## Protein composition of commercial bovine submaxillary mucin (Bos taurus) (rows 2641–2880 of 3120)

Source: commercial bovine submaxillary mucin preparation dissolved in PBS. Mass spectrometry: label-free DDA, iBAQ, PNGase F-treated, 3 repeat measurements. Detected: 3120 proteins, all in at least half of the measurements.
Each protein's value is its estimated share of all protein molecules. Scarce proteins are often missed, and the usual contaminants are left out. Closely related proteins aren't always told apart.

2641. MAGE family member D2 (MAGED2) [Q17QL4]; 4.1 ppm
2642. DNA polymerase beta (POLB) [Q27958]; 4.1 ppm
2643. tRNA (cytosine(34)-C(5))-methyltransferase (NSUN2) [F1MK61]; 4.1 ppm
2644. Heme oxygenase 1 (HMOX1) [Q5E9F2]; 4.1 ppm
2645. von Willebrand factor A domain containing 5A (VWA5A) [F1N0E6]; 4.1 ppm
2646. tRNA (adenine(58)-N(1))-methyltransferase catalytic subunit TRMT61A (TRMT61A) [A6H791]; 4 ppm
2647. Serpin B8 (SERPINB8) [Q5BIR5]; 4 ppm
2648. Arginyl-tRNA--protein transferase 1 (ATE1) [E1BI60]; 4 ppm
2649. Phosphatidylinositol-5-phosphate 4-kinase type 2 beta (PIP4K2B) [F1MHT2]; 4 ppm
2650. TBC1 domain family member 1 (TBC1D1) [O97790]; 4 ppm
2651. Protein associated with LIN7 2, MAGUK p55 family member (PALS2) [F1MU05]; 4 ppm
2652. Mannose-binding protein C (MBL) [O02659]; 4 ppm
2653. HECT-type E3 ubiquitin transferase (UBE3C) [A0A3Q1MJH3]; 4 ppm
2654. Protein arginine N-methyltransferase 7 (PRMT7) [A6QQV6]; 4 ppm
2655. Lipoamide acyltransferase component of branched-chain alpha-keto acid dehydrogenase complex, mitochondrial (DBT) [P11181]; 4 ppm
2656. Serpin H1 (SERPINH1) [Q2KJH6]; 4 ppm
2657. REST corepressor 1 (RCOR1) [F1MKY8]; 4 ppm
2658. Plakophilin-3 (PKP3) [Q08DQ0]; 4 ppm
2659. KICSTOR complex protein ITFG2 (ITFG2) [Q27969]; 4 ppm
2660. Tetratricopeptide repeat domain 7B (TTC7B) [A0A3Q1M056]; 4 ppm
2661. NCK associated protein 1 (NCKAP1) [A0A3Q1MWL3]; 4 ppm
2662. Methionine synthase (MTR) [Q4JIJ3]; 4 ppm
2663. Calcium voltage-gated channel auxiliary subunit alpha2delta 1 (CACNA2D1) [F1N7F9]; 4 ppm
2664. Inositol-polyphosphate 5-phosphatase (INPP5K) [A6QNM5]; 3.9 ppm
2665. Receptor-type tyrosine-protein phosphatase alpha (PTPRA) [A0A3Q1MK12]; 3.9 ppm
2666. Far upstream element binding protein 1 (FUBP1) [A0A3Q1MKT5]; 3.9 ppm
2667. Ubiquitin-like modifier-activating enzyme 5 (UBA5) [A7MAZ3]; 3.9 ppm
2668. TBC1 domain family member 4 (TBC1D4) [E1BPA1]; 3.9 ppm
2669. Nucleoporin 54 (NUP54) [Q24K19]; 3.9 ppm
2670. ArfGAP with RhoGAP domain, ankyrin repeat and PH domain 1 (ARAP1) [F1MHU2]; 3.9 ppm
2671. Oxysterol-binding protein (OSBPL11) [E1BJC1]; 3.9 ppm
2672. 2',3'-cyclic-nucleotide 3'-phosphodiesterase (CNP) [P06623]; 3.9 ppm
2673. Non-specific serine/threonine protein kinase (ARAF) [Q5BIM4]; 3.9 ppm
2674. S1 RNA binding domain 1 (SRBD1) [G3N3X2]; 3.9 ppm
2675. TBC1 domain family member 8 (TBC1D8) [A0A3Q1MTE5]; 3.9 ppm
2676. Signal transducing adaptor molecule (SH3 domain and ITAM motif) 2 (STAM2) [Q2KIK6]; 3.9 ppm
2677. Phosphatase domain containing paladin 1 (PALD1) [E1BH07]; 3.9 ppm
2678. Cadherin-13 (CDH13) [Q3B7N0]; 3.8 ppm
2679. PCI domain-containing protein 2 (PCID2) [Q2TBN6]; 3.8 ppm
2680. SAFB like transcription modulator (SLTM) [E1BLT2]; 3.8 ppm
2681. DNA replication licensing factor MCM4 (MCM4) [E1BLY2]; 3.8 ppm
2682. Glutamyl-tRNA(Gln) amidotransferase subunit A, mitochondrial (QRSL1) [Q29RP9]; 3.8 ppm
2683. Cyclin-dependent kinase 9 (CDK9) [Q5EAB2]; 3.8 ppm
2684. 5-nucleotidase, cytosolic III-like (NT5C3L) [Q17QF4]; 3.8 ppm, found in 2 of 3
2685. Cell division cycle and apoptosis regulator 1 (CCAR1) [E1BJ81]; 3.8 ppm
2686. C-type lectin domain containing 16A (CLEC16A) [F1MQK7]; 3.8 ppm
2687. EPS8 like 2 (EPS8L2) [G5E5T1]; 3.7 ppm
2688. Calmodulin regulated spectrin associated protein family member 3 (CAMSAP3) [A0A3Q1LZB9]; 3.7 ppm
2689. Ras GTPase-activating protein 4B (LOC521224) [A0A3Q1LRI7]; 3.7 ppm
2690. DENN domain containing 4C (DENND4C) [F1N032]; 3.7 ppm
2691. Torsin-1A-interacting protein 1 (TOR1AIP1) [F1N4E5]; 3.7 ppm
2692. Desmin (DES) [O62654]; 3.7 ppm
2693. Zyg-11 related cell cycle regulator (ZER1) [F1MJP6]; 3.7 ppm
2694. LOC535277 protein (LOC535277) [A6QR15]; 3.7 ppm, found in 2 of 3
2695. Zinc finger C3HC-type containing 1 (ZC3HC1) [Q3SZH2]; 3.6 ppm
2696. RNA-directed DNA polymerase (A0A3Q1LUA6); 3.6 ppm
2697. Gasdermin E (GSDME) [E1BFC3]; 3.6 ppm
2698. Integrator complex subunit 3 (INTS3) [E1BN70]; 3.6 ppm
2699. KANK4 protein (KANK4) [A6QP03]; 3.6 ppm, found in 2 of 3
2700. Diaphanous related formin 2 (DIAPH2) [A0A3Q1MNK0]; 3.6 ppm
2701. EML3 protein (EML3) [A6QLB5]; 3.6 ppm
2702. UFM1 specific peptidase 2 (UFSP2) [E1BK69]; 3.6 ppm
2703. Phosphatidylinositol-4,5-bisphosphate 3-kinase (PIK3CB) [G3MWH3]; 3.6 ppm
2704. POP1 homolog, ribonuclease P/MRP subunit (POP1) [E1BF14]; 3.6 ppm
2705. Small nuclear ribonucleoprotein U5 subunit 200 (SNRNP200) [E1BH78]; 3.5 ppm
2706. SWI/SNF-related matrix-associated actin-dependent regulator of chromatin subfamily B member 1 (SMARCB1) [Q5BIN2]; 3.5 ppm
2707. Putative tRNA (cytidine(32)/guanosine(34)-2-O)-methyltransferase (FTSJ1) [A0JNB8]; 3.5 ppm
2708. Exocyst complex component 2 (EXOC2) [E1BDW9]; 3.5 ppm
2709. Aminopeptidase (LNPEP) [A0A3Q1MG97]; 3.5 ppm
2710. CD248 molecule (CD248) [E1BC38]; 3.5 ppm
2711. Pleiotropic regulator 1 (PLRG1) [Q2KID6]; 3.5 ppm
2712. Kynurenine--oxoglutarate transaminase 3 (KYAT3) [Q0P5G4]; 3.5 ppm
2713. Tight junction protein 3 (TJP3) [Q29RS2]; 3.5 ppm
2714. Non-homologous end joining factor 1 (NHEJ1) [F6RWI0]; 3.5 ppm
2715. Aldehyde dehydrogenase 1 family member A3 (ALDH1A3) [F1MHR3]; 3.5 ppm
2716. Arf-GAP with coiled-coil, ANK repeat and PH domain-containing protein (A0A3Q1M1X6); 3.4 ppm
2717. FERM domain containing kindlin 1 (FERMT1) [A0A3Q1M848]; 3.4 ppm
2718. FAM3 metabolism regulating signaling molecule D (FAM3D) [E1BDN9]; 3.4 ppm
2719. Luc7-like protein 3 (LUC7L3) [Q3SX41]; 3.4 ppm
2720. Vitamin K-dependent protein S (PROS1) [P07224]; 3.4 ppm
2721. Peptidoglycan recognition protein 2 (PGLYRP2) [E1BH94]; 3.4 ppm
2722. ADP ribosylation factor guanine nucleotide exchange factor 2 (ARFGEF2) [A0A3Q1N0C8]; 3.4 ppm
2723. Protein disulfide-isomerase A5 (PDIA5) [Q2KIL5]; 3.4 ppm
2724. Iron-sulfur cluster assembly factor IBA57 (IBA57) [E1BC94]; 3.4 ppm
2725. Rho GTPase activating protein 27 (ARHGAP27) [F1MMB0]; 3.4 ppm
2726. [Pyruvate dehydrogenase [acetyl-transferring]]-phosphatase 1, mitochondrial (PDP1) [P35816]; 3.4 ppm
2727. Neuropilin (NRP1) [E1BMX5]; 3.4 ppm
2728. Chitinase-3-like protein 1 (CHI3L1) [P30922]; 3.4 ppm
2729. Polypeptide N-acetylgalactosaminyltransferase (GALNT5) [E1BKQ9]; 3.4 ppm
2730. Clustered mitochondria protein homolog (CLUH) [E1BIA7]; 3.3 ppm
2731. Deoxyuridine 5-triphosphate nucleotidohydrolase (DUT) [Q2NKU1]; 3.3 ppm
2732. Azurocidin 1 (AZU1) [G3N0Q8]; 3.3 ppm, found in 2 of 3
2733. Tenascin C (TNC) [A0A3Q1M1X4]; 3.3 ppm
2734. Large ribosomal subunit protein mL38 (MRPL38) [Q3ZBF3]; 3.3 ppm
2735. Arylamine N-acetyltransferase 1 (NAT1) [Q1JPA6]; 3.3 ppm
2736. Collagen alpha-1(XVII) chain (COL17A1) [A6QPB3]; 3.3 ppm
2737. Mitochondrial intermediate peptidase (MIPEP) [F1MX73]; 3.3 ppm
2738. Peptidoglycan recognition protein 1 (PGLYRP1) [Q8SPP7]; 3.3 ppm, found in 2 of 3
2739. Constitutive coactivator of PPAR-gamma-like protein 1 (FAM120A) [A6H7H1]; 3.3 ppm
2740. Ubiquitin carboxyl-terminal hydrolase 16 (USP16) [Q08DA3]; 3.3 ppm
2741. Poly [ADP-ribose] polymerase (PARP2) [E1BFH8]; 3.2 ppm
2742. OCRL protein (OCRL) [A7E337]; 3.2 ppm
2743. Plexin B1 (PLXNB1) [E1B7F6]; 3.2 ppm
2744. Ferroptosis suppressor protein 1 (AIFM2) [A5PJM4]; 3.2 ppm
2745. Uncharacterized protein (EIF4E2) [A0A3Q1MRS1]; 3.2 ppm
2746. Vacuolar fusion protein CCZ1 homolog (CCZ1) [Q0VD30]; 3.2 ppm
2747. AVL9 cell migration associated (AVL9) [F1N025]; 3.2 ppm
2748. AP-1 complex subunit gamma (AP1G2) [A8E4N0]; 3.2 ppm
2749. SR-related CTD associated factor 4 (SCAF4) [F1MTX3]; 3.2 ppm
2750. Calpain 5 (CAPN5) [F1MQD1]; 3.1 ppm, found in 2 of 3
2751. WD repeat-containing protein 44 (WDR44) [Q9XSC3]; 3.1 ppm
2752. Formin like 1 (FMNL1) [F1MGX4]; 3.1 ppm
2753. Filamin C (FLNC) [A0A3Q1M304]; 3.1 ppm
2754. Serine protease HTRA1 (HTRA1) [F1N152]; 3.1 ppm
2755. Receptor (TNFRSF)-interacting serine-threonine kinase 1 (RIPK1) [Q3SZK6]; 3.1 ppm
2756. Golgi apparatus protein 1 (GLG1) [A0A3Q1LJT3]; 3.1 ppm
2757. DENN domain containing 6A (DENND6A) [A0A3Q1LMV8]; 3.1 ppm
2758. Small ribosomal subunit protein mS34 (MRPS34) [P82929]; 3.1 ppm
2759. Methylcrotonoyl-CoA carboxylase (MCCC2) [G3N1Q0]; 3.1 ppm
2760. Exocyst complex component Sec8 (EXOC4) [A6QLD1]; 3.1 ppm
2761. Lysine demethylase 3B (KDM3B) [E1BE97]; 3.1 ppm
2762. Family with sequence similarity 50 member A (FAM50A) [E1BDX9]; 3.1 ppm
2763. PAT complex subunit CCDC47 (CCDC47) [Q3ZC50]; 3 ppm
2764. Protein phosphatase 1 regulatory subunit (PPP1R12B) [A0A3Q1MBN9]; 3 ppm
2765. Ubiquitinyl hydrolase 1 (USP24) [E1BND0]; 3 ppm
2766. Platelet-activating factor acetylhydrolase 2, cytoplasmic (PAFAH2) [P79106]; 3 ppm
2767. Syndecan binding protein (SDCBP) [Q3SZA6]; 3 ppm
2768. Sorting nexin-30 (SNX30) [E1BMD8]; 3 ppm
2769. Opioid growth factor receptor (OGFR) [Q2HJD3]; 3 ppm
2770. Calsyntenin 1 (CLSTN1) [A0A3Q1N0Y8]; 3 ppm
2771. G3BP stress granule assembly factor 2 (G3BP2) [Q2KJ17]; 3 ppm
2772. COMM domain containing 8 (COMMD8) [F1N7D3]; 3 ppm, found in 2 of 3
2773. Ubiquitin specific peptidase 8 (USP8) [Q0IIM6]; 3 ppm
2774. Transient receptor potential cation channel subfamily C member 4 associated protein (TRPC4AP) [F1N232]; 3 ppm
2775. TRMT1 protein (TRMT1) [F6R277]; 3 ppm
2776. Regulator of microtubule dynamics protein 2 (RMDN2) [Q2TBQ7]; 3 ppm
2777. Rho GTPase activating protein 5 (ARHGAP5) [E1BM23]; 2.9 ppm
2778. Zinc finger CCCH-type containing, antiviral 1 (ZC3HAV1) [E1BCF8]; 2.9 ppm
2779. tRNA pseudouridine(55) synthase (PUS10) [F1MRD5]; 2.9 ppm
2780. Cornulin (CRNN) [A0A3Q1M0A1]; 2.9 ppm
2781. CD5 molecule like (CD5L) [A6QNW7]; 2.9 ppm
2782. Protein kinase C (PKN2) [F1MFK1]; 2.9 ppm
2783. WD repeat domain 13 (WDR13) [Q1LZC8]; 2.9 ppm
2784. Exosome component 10 (EXOSC10) [E1BMZ5]; 2.9 ppm
2785. Signal transducer and activator of transcription 3 (STAT3) [P61635]; 2.9 ppm
2786. Extended synaptotagmin 2 (ESYT2) [F1MN29]; 2.9 ppm
2787. NOP58 protein (NOP58) [F1N218]; 2.9 ppm
2788. Zinc finger RNA binding protein (ZFR) [F1N0Y9]; 2.9 ppm
2789. Rab proteins geranylgeranyltransferase component A (CHML) [F1N2I0]; 2.8 ppm
2790. Bystin (BYSL) [Q5E9N0]; 2.8 ppm
2791. Ubiquitin protein ligase E3 component n-recognin 4 (UBR4) [E1BHT5]; 2.8 ppm
2792. Plexin B2 (PLXNB2) [A0A3Q1MQ74]; 2.8 ppm
2793. ADP ribosylation factor GTPase activating protein 1 (ARFGAP1) [Q08DK2]; 2.8 ppm
2794. Tyrosine-protein kinase (FES) [Q5E9H3]; 2.8 ppm
2795. Nuclear receptor coactivator 5 (NCOA5) [Q2KHX5]; 2.8 ppm
2796. Oxysterol-binding protein (OSBPL6) [A0A3Q1MCJ4]; 2.8 ppm
2797. RNA binding motif protein 10 (RBM10) [A0A3Q1MJU5]; 2.8 ppm
2798. NADPH:adrenodoxin oxidoreductase, mitochondrial (FDXR) [P08165]; 2.8 ppm
2799. Phosphatidylinositol-3-phosphatase SAC1 (SACM1L) [A6QL88]; 2.8 ppm
2800. Core histone macro-H2A (MACROH2A2) [Q1LZ92]; 2.8 ppm
2801. RBM45 protein (RBM45) [Q3MHF0]; 2.8 ppm
2802. Mitogen-activated protein kinase (MAPK14) [A0A3Q1LTT9]; 2.8 ppm
2803. MLYCD protein (MLYCD) [A5PJC5]; 2.8 ppm
2804. Leucine-rich repeat-containing protein 14 (LRRC14) [A5PJJ5]; 2.7 ppm
2805. U4/U6 small nuclear ribonucleoprotein Prp4 (PRPF4) [Q3MHE2]; 2.7 ppm
2806. Peptidylprolyl isomerase (FKBP15) [F1MNV8]; 2.7 ppm
2807. Formin-binding protein 1-like (FNBP1L) [A0A3Q1MAC0]; 2.7 ppm
2808. Bridging integrator 2 (BIN2) [A4FUG5]; 2.7 ppm
2809. Adaptin ear-binding coat-associated protein 2 (NECAP2) [Q5E9Q4]; 2.7 ppm, found in 2 of 3
2810. Vesicle amine transport 1 like (VAT1L) [Q29RL6]; 2.7 ppm
2811. Retinoic acid receptor responder protein 2 (RARRES2) [Q29RS5]; 2.7 ppm
2812. NADH-ubiquinone oxidoreductase 75 kDa subunit, mitochondrial (NDUFS1) [P15690]; 2.7 ppm
2813. Acetylserotonin O-methyltransferase-like (ASMTL) [Q3SZB1]; 2.7 ppm
2814. Histone PARylation factor 1 (HPF1) [A2VDY4]; 2.7 ppm
2815. KH domain-containing RNA-binding protein QKI (QKI) [Q5W9D7]; 2.7 ppm
2816. Sulfhydryl oxidase (GFER) [E1BF52]; 2.7 ppm
2817. Optineurin (OPTN) [Q3ZC32]; 2.7 ppm
2818. HIV-1 Tat specific factor 1 (LOC112445002) [A0A3Q1ML81]; 2.7 ppm
2819. DNA replication licensing factor MCM5 (MCM5) [Q0V8B7]; 2.7 ppm
2820. CDKN2A interacting protein (CDKN2AIP) [F1MTI2]; 2.7 ppm
2821. Pumilio RNA binding family member 1 (PUM1) [A0A3Q1M0G4]; 2.6 ppm
2822. Serine/threonine-protein kinase VRK3 (VRK3) [Q2YDN8]; 2.6 ppm
2823. Submaxillary mucin 1 (BSM1) [O62672]; 2.6 ppm
2824. Signal transducer and activator of transcription 5B (STAT5B) [Q9TUM3]; 2.6 ppm
2825. FHF complex subunit HOOK interacting protein 2A (FHIP2A) [A0JNG7]; 2.6 ppm
2826. E3 ubiquitin-protein ligase (ITCH) [A0A3Q1LR68]; 2.6 ppm
2827. Acyl-CoA synthetase long chain family member 3 (ACSL3) [F1MEX9]; 2.6 ppm
2828. Importin 11 (IPO11) [E1BEW3]; 2.6 ppm
2829. Ectonucleoside triphosphate diphosphohydrolase 5 (ENTPD5) [E1BPW0]; 2.6 ppm
2830. Retinoic acid induced 14 (RAI14) [A0A3Q1MIZ7]; 2.6 ppm
2831. Myotubularin (MTM1) [A6QLT4]; 2.6 ppm
2832. Beta-1,4-N-acetylgalactosaminyltransferase (B4GALNT3) [F1N0M7]; 2.6 ppm
2833. Electron transfer flavoprotein-ubiquinone oxidoreductase, mitochondrial (ETFDH) [Q2KIG0]; 2.5 ppm
2834. HscB mitochondrial iron-sulfur cluster cochaperone (HSCB) [F1MLK9]; 2.5 ppm
2835. Phosphodiesterase (PDE3A) [A0A3Q1M1E8]; 2.5 ppm
2836. Carnosine N-methyltransferase (CARNMT1) [E1BJC0]; 2.5 ppm, found in 2 of 3
2837. Laminin subunit beta 2 (LAMB2) [E1BDK6]; 2.5 ppm
2838. HEAT repeat containing 5A (HEATR5A) [G3N2J2]; 2.5 ppm
2839. Follistatin-related protein 1 (FSTL1) [Q58D84]; 2.5 ppm
2840. OTU deubiquitinase with linear linkage specificity (OTULIN) [A6QLU9]; 2.5 ppm
2841. Dual specificity protein kinase CLK3 (CLK3) [Q3SX21]; 2.5 ppm
2842. Synaptotagmin like 4 (SYTL4) [A0A3Q1N960]; 2.5 ppm
2843. Syntaxin-binding protein 1 (STXBP1) [P61763]; 2.5 ppm
2844. GDP-D-glucose phosphorylase 1 (GDPGP1) [Q5E9T1]; 2.5 ppm
2845. ACIN1 protein (ACIN1) [A7Z082]; 2.5 ppm
2846. GB1/RHD3-type G domain-containing protein (LOC512486) [A0A3Q1MHZ1]; 2.5 ppm, found in 2 of 3
2847. SOS Ras/Rac guanine nucleotide exchange factor 1 (SOS1) [F1N7C3]; 2.5 ppm
2848. Rho GTPase activating protein 24 (ARHGAP24) [F1MHI2]; 2.5 ppm
2849. Target of EGR1 protein 1 (TOE1) [Q17QN2]; 2.5 ppm
2850. NOP2 nucleolar protein (NOP2) [F1N3G2]; 2.5 ppm
2851. Polypeptide N-acetylgalactosaminyltransferase (GALNT2) [E1BB48]; 2.5 ppm
2852. Ubiquinone biosynthesis monooxygenase COQ6, mitochondrial (COQ6) [Q2KIL4]; 2.4 ppm
2853. Ankyrin repeat and sterile alpha motif domain containing 1A (ANKS1A) [A0A3Q1M2N4]; 2.4 ppm
2854. Retinol dehydrogenase 13 (RDH13) [Q17QC2]; 2.4 ppm
2855. Glutathione S-transferase C-terminal domain-containing protein (GSTCD) [A5PKL6]; 2.4 ppm
2856. Dynein light intermediate chain (DYNC1LI2) [F1MBQ0]; 2.4 ppm
2857. KIAA0513 (KIAA0513) [A0A3Q1MHA5]; 2.4 ppm
2858. Condensin complex subunit 1 (NCAPD2) [F1N3G4]; 2.4 ppm
2859. Dystrobrevin (DTNB) [A0A3Q1LT95]; 2.4 ppm
2860. Putative helicase MOV-10 (MOV10) [Q0V8H6]; 2.4 ppm
2861. Alpha-actinin-2 (ACTN2) [Q3ZC55]; 2.4 ppm, found in 2 of 3
2862. Lysophosphatidic acid phosphatase type 6 (ACP6) [A6H757]; 2.4 ppm
2863. SEC24 homolog B, COPII coat complex component (SEC24B) [A0A3Q1M9A1]; 2.4 ppm
2864. MTMR14 protein (MTMR14) [A6QLE9]; 2.4 ppm
2865. Chondroitin sulfate proteoglycan 4 (CSPG4) [F1MY84]; 2.4 ppm
2866. Ena/VASP-like protein (EVL) [E1BHY1]; 2.4 ppm
2867. PRPF39 protein (PRPF39) [A8E4M9]; 2.4 ppm
2868. Neural cell adhesion molecule 1 (NCAM1) [P31836]; 2.3 ppm
2869. Xylosyltransferase 2 (XYLT2) [Q5QQ49]; 2.3 ppm
2870. Protein kinase C and casein kinase substrate in neurons protein 1 (PACSIN1) [A7MBI0]; 2.3 ppm, found in 2 of 3
2871. Cyclin-dependent kinase 5 (CDK5) [Q02399]; 2.3 ppm
2872. Lactotransferrin (LTF) [P24627]; 2.3 ppm
2873. Neurobeachin like 1 (NBEAL1) [G3N3Y1]; 2.3 ppm
2874. Interferon regulatory factor 2 binding protein like (IRF2BPL) [F1N3F2]; 2.3 ppm
2875. Phosphoinositide phospholipase C (PLCL1) [A0A3Q1LW55]; 2.3 ppm
2876. Iron-responsive element-binding protein 2 (IREB2) [E1BNR2]; 2.2 ppm
2877. Myeloid differentiation primary response protein MyD88 (MYD88) [Q599T9]; 2.2 ppm
2878. Prostacyclin synthase (PTGIS) [Q29626]; 2.2 ppm
2879. Cytoplasmic linker associated protein 1 (CLASP1) [A0A3Q1LUB8]; 2.2 ppm
2880. Phosphatidylinositol transfer protein cytoplasmic 1 (PITPNC1) [A0A3Q1MGY9]; 2.2 ppm